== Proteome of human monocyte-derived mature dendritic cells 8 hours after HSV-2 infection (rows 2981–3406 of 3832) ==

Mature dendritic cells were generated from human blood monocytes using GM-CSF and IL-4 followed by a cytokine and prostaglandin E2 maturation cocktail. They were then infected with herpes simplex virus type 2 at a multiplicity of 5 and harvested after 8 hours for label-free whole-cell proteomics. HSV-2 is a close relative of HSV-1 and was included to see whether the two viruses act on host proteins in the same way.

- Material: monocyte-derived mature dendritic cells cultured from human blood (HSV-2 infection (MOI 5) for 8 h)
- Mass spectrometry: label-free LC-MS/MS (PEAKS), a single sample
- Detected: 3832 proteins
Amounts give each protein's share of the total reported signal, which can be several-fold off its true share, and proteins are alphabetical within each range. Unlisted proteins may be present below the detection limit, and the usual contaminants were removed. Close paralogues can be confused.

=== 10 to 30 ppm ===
ACOT8 [H7C5A7]; ACYP1 [G3V2U7]; ADO [Q96SZ5]; ANKHD1 [Q8IWZ3]; ANKRD13A [Q8IZ07]; AP5S1 [Q9NUS5]; ATP11A [P98196]; B3GLCT [Q6Y288]; BICD2 [Q8TD16]; BLTP3B [A0JNW5]; BUD31 [P41223]; BZW2 [E7ETZ4]; CAPN7 [Q9Y6W3]; CD207 [Q9UJ71]; CD2AP [Q9Y5K6]; CFLAR [O15519]; CHST7 [Q9NS84]; CLPTM1L [G5E9Z2]; CNOT3 [H0Y5X7]; COG1 [Q8WTW3]; CRYL1 [Q9Y2S2]; CTR9 [Q6PD62].
CTTNBP2NL [Q9P2B4]; DAB2 [P98082]; DDX19A [Q9NUU7]; DGLUCY [Q7Z3D6]; DOHH [Q9BU89]; EIF2AK2 [P19525]; EIPR1 [Q53HC9]; ERAP2 [Q6P179]; ERBIN [Q96RT1]; EXOSC8 [Q96B26]; FAM3C [Q92520]; FCGRT [P55899]; FEN1 [P39748]; FHIP2A [Q5W0V3]; FPGT [O14772]; FRMD8 [Q9BZ67]; GATAD2B [A0A0U1RRM1]; gM [P04288] from Human herpesvirus 1; GNL1 [P36915]; HDHD5 [Q9BXW7]; HECTD3 [Q5T447]; HEXA [H3BS10].
HMBS [F5GY90]; IFT27 [F5GZ09]; IMPA2 [O14732]; INTS3 [Q68E01]; ITCH [Q96J02]; KAT7 [O95251]; KCMF1 [Q9P0J7]; LANCL1 [O43813]; LCMT1 [Q9UIC8]; LYAR [Q9NX58]; MAN1B1 [Q9UKM7]; MAN2B2 [H0YA68]; MAP3K20 [Q9NYL2]; MAPRE2 [Q15555]; MCM5 [B1AHB1]; MCMBP [Q9BTE3]; MED15 [Q96RN5]; METTL3 [Q86U44]; MIA3 [Q5JRA6]; MKRN1 [Q9UHC7]; MLST8 [A0A0A0MR05]; MPZL1 [O95297].
MRI1 [Q9BV20]; MRPL11 [Q9Y3B7]; MRPL14 [Q6P1L8]; MRPL38 [Q96DV4]; MRPL41 [Q8IXM3]; MRPL9 [Q9BYD2]; MRPS22 [P82650]; MRPS27 [Q92552]; MTFR1L [Q9H019]; MTOR [P42345]; MVB12A [E9PQA6]; NCS1 [P62166]; NEDD8-MDP1 [E9PL57]; NHLRC2 [Q8NBF2]; NPC1 [O15118]; NRBF2 [Q96F24]; NUP153 [P49790]; NUP43 [Q8NFH3]; ORAI1 [Q96D31]; OTUD4 [Q01804]; OXR1 [H0YC07]; PANK4 [Q9NVE7].
PAPSS2 [O95340]; PARP1 [P09874]; PATL1 [Q86TB9]; PAXX [Q9BUH6]; PELP1 [C9JFV4]; PEX11B [O96011]; PHKA2 [P46019]; PIK3CA [P42336]; PML [P29590]; POTEF [A5A3E0]; PPCDC [H3BSE3]; PPFIBP1 [Q86W92]; PPP1R11 [O60927]; PPT1 [P50897]; PRKDC [P78527]; PRPF38A [Q8NAV1]; PTPN2 [K7EQG9]; RAB2B [Q8WUD1]; RASA1 [P20936]; RASAL1 [O95294]; RBM10 [P98175]; RGS1 [Q08116].
ROCK1 [Q13464]; RPTOR [Q8N122]; RUBCN [Q92622]; RYBP [Q8N488]; SDC2 [E5RJB8]; SEH1L [Q96EE3]; SIN3A [Q96ST3]; SLAIN2 [Q9P270]; SLC25A12 [O75746]; SLC4A2 [P04920]; SMG8 [Q8ND04]; SPAG7 [O75391]; SPRED2 [Q7Z698]; SRR [Q9GZT4]; STAT4 [Q14765]; STK38L [Q9Y2H1]; STX3 [A0A0J9YW33]; TACO1 [Q9BSH4]; TANGO2 [C9J695]; TAPT1 [Q6NXT6]; THBS1 [P07996]; TMED8 [Q6PL24].
TMX4 [Q9H1E5]; TP53BP1 [Q12888]; TRAPPC13 [A5PLN9]; TRAPPC8 [Q9Y2L5]; TRIM26 [Q12899]; TRMT61A [Q96FX7]; TXNL4A [P83876]; UBE2J1 [Q9Y385]; UBE2S [Q16763]; UBR1 [Q8IWV7]; USP11 [P51784]; VPS25 [Q9BRG1]; WDR18 [U3KQC1]; WTAP [Q15007]; YPEL5 [P62699]; ZFPL1 [O95159]; ZMAT2 [Q96NC0]; ZNF516 [A0A087WUJ4]; ZNF687 [F8WCX2].

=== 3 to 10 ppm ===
AAK1 [Q2M2I8]; ABCB10 [Q9NRK6]; ABHD6 [Q9BV23]; AIFM2 [Q9BRQ8]; ALDH1A1 [P00352]; ALDH7A1 [A0A1B0GUA1]; AP5Z1 [O43299]; APOD [P05090]; APOOL [A0A087WUX8].
AQR [O60306]; ARAP2 [Q8WZ64]; ARFRP1 [Q13795]; ARHGAP26 [Q9UNA1]; ARIH2 [O95376]; ASAP2 [O43150]; ATG101 [Q9BSB4]; ATG9A [Q7Z3C6]; ATL1 [Q8WXF7].
ATL2 [Q8NHH9]; ATP11B [Q9Y2G3]; ATP6V0A2 [Q9Y487]; ATXN10 [Q9UBB4]; BCAT1 [P54687]; BCCIP [Q9P287]; BIRC3 [Q13489]; BPNT2 [Q9NX62]; BRD3 [Q15059].
C3 [P01024]; CALCRL [Q16602]; CASP9 [Q5JRU2]; CBFB [Q13951]; CBX1 [P83916]; CCAR1 [Q8IX12]; CD2BP2 [O95400]; CD33 [P20138]; CD74 [P04233].
CDK9 [P50750]; CEP135 [Q66GS9]; CGN [Q9P2M7]; CLASP2 [E7EW49]; CLCC1 [Q96S66]; CLCN5 [P51795]; CLIP1 [J3KP58]; CLIP2 [Q9UDT6]; CLPX [O76031].
CLYBL [Q8N0X4]; CNN3 [Q15417]; CNNM4 [Q6P4Q7]; CNOT10 [Q9H9A5]; CNOT11 [Q9UKZ1]; CNOT9 [Q92600]; COG4 [A0A0A0MS45]; COG6 [Q9Y2V7]; COMMD5 [Q9GZQ3].
COPS7B [J3KQ34]; COQ5 [Q5HYK3]; CPM [P14384]; CPQ [Q9Y646]; CPSF2 [Q9P2I0]; CRTAP [C9JP16]; CSNK1D [P48730]; CTDP1 [K7EJD2]; CTSA [P10619].
CUX1 [P39880]; CWC15 [Q9P013]; CWF19L1 [Q69YN2]; CYP51A1 [Q16850]; DDB2 [Q92466]; DDX21 [Q9NR30]; DDX46 [A0A0C4DG89]; DENR [O43583]; DMXL2 [Q8TDJ6].
DNM1 [A0A0D9SFB1]; DOCK5 [Q9H7D0]; DOK1 [Q99704]; EDC3 [Q96F86]; EIF2B4 [E7ERK9]; ELAC2 [G5E9D5]; ELMSAN1 [A0A1C7CYX1]; ENO2 [P09104]; EPB41 [Q4VB86].
EPB41L1 [Q9H4G0]; EPDR1 [Q9UM22]; EXOC4 [Q96A65]; EXOSC6 [Q5RKV6]; EXOSC9 [D6RIY6]; FADS2 [O95864]; FAM210A [K7EK00]; FAS [P25445]; FBXO30 [Q8TB52].
FCHSD1 [Q86WN1]; FES [P07332]; FIG4 [Q92562]; FOCAD [Q5VW36]; FUCA2 [Q9BTY2]; FYB1 [O15117]; GABPA [Q06546]; GBP4 [Q96PP9]; GCC2 [Q8IWJ2].
GDAP2 [Q9NXN4]; GEMIN4 [P57678]; GPHN [H0YJ30]; GPKOW [Q92917]; GRWD1 [Q9BQ67]; GTF2B [Q00403]; GTF2E1 [P29083]; GTF3C5 [Q9Y5Q8]; H2AC20 [Q16777].
H2BC26 [Q8N257]; HAAO [P46952]; hCG_1984214 [I3L0E3]; HSD17B8 [Q92506]; HTATSF1 [O43719]; IFIT5 [Q13325]; INPP5K [Q9BT40]; ITGAV [P06756]; KCNQ1 [P51787].
KDM2B [Q8NHM5]; KDSR [Q06136]; KIAA2013 [Q8IYS2]; KIF1B [A0A087WWA3]; KIF1C [O43896]; KLC2 [Q9H0B6]; LARP4 [Q71RC2]; LARS2 [E9PHM2]; LEMD3 [Q9Y2U8].
LIMCH1 [Q9UPQ0]; LIMD1 [C9JRJ5]; LIPA [P38571]; LMAN2L [Q9H0V9]; LPCAT1 [Q8NF37]; LRCH3 [Q96II8]; LRP1 [Q07954]; LRRC57 [H3BSW0]; LRRC8C [Q8TDW0].
LYRM7 [D6R994]; MACF1 [H3BQK9]; MAIP1 [Q8WWC4]; MAPK3 [P27361]; MARK3 [P27448]; MON1B [Q7L1V2]; MON2 [Q7Z3U7]; MOV10 [Q5JR04]; MPP1 [Q00013].
MRPL1 [Q9BYD6]; MRPL3 [E9PF06]; MRPS34 [P82930]; NAA25 [Q14CX7]; NBN [O60934]; NDUFAF2 [Q8N183]; NISCH [Q9Y2I1]; NOSIP [Q9Y314]; NOTCH2 [Q04721].
NRP1 [E9PEP6]; NT5DC1 [Q5TFE4]; NTMT1 [Q9BV86]; NUDT4 [Q9NZJ9]; NUP160 [Q12769]; OSBPL9 [Q96SU4]; OTULIN [Q96BN8]; OXSM [Q9NWU1]; P2RX4 [F6SFZ6].
P3H1 [Q32P28]; PAPSS1 [O43252]; PDLIM2 [Q96JY6]; PDP1 [Q9P0J1]; PDS5B [Q9NTI5]; PGAM5 [Q96HS1]; PHACTR2 [J3KP75]; PIP4K2B [P78356]; PIPSL [A2A3N6].
PKD2 [Q13563]; PLA2G4A [P47712]; PLD2 [O14939]; PLXND1 [Q9Y4D7]; PMVK [Q15126]; PPP1R10 [Q96QC0]; PPP2R2D [Q66LE6]; PPP4R3A [Q6IN85]; RAB22A [Q9UL26].
RAD50 [Q92878]; RAF1 [P04049]; RBM42 [K7EP90]; RBM7 [J3KPD3]; RBMXL1 [Q96E39]; RCOR3 [Q9P2K3]; REPS1 [Q96D71]; RHBDF2 [Q6PJF5]; RILP [Q96NA2].
RIMOC1 [A6NDU8]; RMDN2 [Q96LZ7]; RNF40 [O75150]; RSRC2 [Q7L4I2]; RTF2 [Q9BY42]; RTN1 [Q16799]; RUNX3 [Q13761]; S100A13 [Q99584]; S100A6 [P06703].
SAMM50 [Q9Y512]; SAP18 [H7BZW6]; SBF1 [O95248]; SCAF4 [O95104]; SCARB1 [B7ZKQ9]; SCO2 [O43819]; SCRIB [Q14160]; SELENOS [A0A182DWI4]; SEPT10 [E7EW69].
SH3PXD2A [Q5TCZ1]; SIL1 [D6REA1]; SIRT2 [Q8IXJ6]; SLC1A4 [P43007]; SLC4A1AP [Q9BWU0]; SLC7A5 [Q01650]; SMAD2 [Q15796]; SMARCA2 [P51531]; SNAP29 [O95721].
SNTB1 [Q13884]; SNX17 [Q15036]; SNX29 [Q8TEQ0]; SPAST [Q9UBP0]; SPECC1L [Q69YQ0]; SPEN [Q96T58]; SQLE [E7EVQ6]; SRPK1 [Q96SB4]; STAMBP [O95630].
STARD7 [Q9NQZ5]; STK3 [Q13188]; STX16 [O14662]; SYNE3 [Q6ZMZ3]; TAOK1 [Q7L7X3]; TARS2 [Q9BW92]; TBC1D24 [Q9ULP9]; TCEB3 [A0A024RAC6]; TCF25 [Q9BQ70].
TEPSIN [A0A1B0GV70]; TFIP11 [Q9UBB9]; THOC2 [A0A0C4DG98]; THOC5 [Q13769]; THOC6 [Q86W42]; THOC7 [Q6I9Y2]; THUMPD1 [Q9NXG2]; TLE1 [Q04724]; TLE3 [H0YNT2].
TLR8 [Q9NR97]; TMSB4X [P62328]; TNFAIP3 [P21580]; TNFAIP8L2 [Q6P589]; TOR3A [Q9H497]; TOR4A [Q9NXH8]; TRAPPC5 [Q8IUR0]; TRIM56 [Q9BRZ2]; TRIP11 [Q15643].
TRIP12 [Q14669]; TRM1 [P10212] from Human herpesvirus 1; TRNT1 [Q96Q11]; TSNAX [Q99598]; UBAP1 [Q9NZ09]; UBQLN4 [Q9NRR5]; UCHL1 [P09936]; UL16 [P10200] from Human herpesvirus 1; UL32 [P10216] from Human herpesvirus 1.
UMAD1 [C9J7I0]; UNC45A [Q9H3U1]; USP19 [O94966]; VPS52 [Q8N1B4]; WAPL [Q7Z5K2]; WDR6 [Q9NNW5]; WDR82 [Q6UXN9]; WDR91 [A4D1P6]; XRCC4 [Q13426].
YLPM1 [P49750]; ZC3H4 [Q9UPT8]; ZFR [Q96KR1]; ZNF330 [Q9Y3S2]; ZNF622 [Q969S3].